Matrix metalloproteinase-24 (MMP24) in Homo sapiens [Q9Y5R2]

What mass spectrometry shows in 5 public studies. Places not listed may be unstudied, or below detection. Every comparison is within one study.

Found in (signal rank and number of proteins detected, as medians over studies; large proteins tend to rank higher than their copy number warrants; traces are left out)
iPSC-derived dopaminergic neurons | no. 4600 of 8800 (1 study)
cortical organoids | no. 4000 of 6100 (1 study)

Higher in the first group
10-week cortical organoids differentiated from human induced pluripotent stem cells vs human induced pluripotent stem cells (UCLiOO017-A-1 line); cortical organoids (IDMA medium) vs undifferentiated iPSCs: quantified only in IDMA organoid (n=3)
10-week cortical organoids differentiated from human induced pluripotent stem cells vs human induced pluripotent stem cells (UCLiOO017-A-1 line); cortical organoids (BrainPhys medium) vs undifferentiated iPSCs: quantified only in BrainPhys organoid (n=3)
human KOLF2.1J iPSCs differentiated into neurons in culture; day 10 of neuronal differentiation vs undifferentiated iPSCs: quantified only in day 10 (n=5)
human KOLF2.1J iPSCs differentiated into neurons in culture; day 14 of neuronal differentiation vs undifferentiated iPSCs: quantified only in day 14 (n=5)
human KOLF2.1J iPSCs differentiated into neurons in culture; day 21 of neuronal differentiation vs undifferentiated iPSCs: quantified only in day 21 (n=5)
human KOLF2.1J iPSCs differentiated into neurons in culture; day 28 of neuronal differentiation vs undifferentiated iPSCs: quantified only in day 28 (n=5)

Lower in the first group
human iPSC-derived cells carrying doxycycline-inducible NGN2, cultured feeder-free; day 7 of neuronal induction vs undifferentiated iPSCs: 4.1× (n=3)
human iPSC-derived cells carrying doxycycline-inducible NGN2, cultured feeder-free; day 14 of neuronal induction vs undifferentiated iPSCs: 3.4× (n=3)

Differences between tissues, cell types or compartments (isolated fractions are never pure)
Homo sapiens A549 cells; late vs early endosomes, infected without amphotericin B: 1.6× higher (n=3)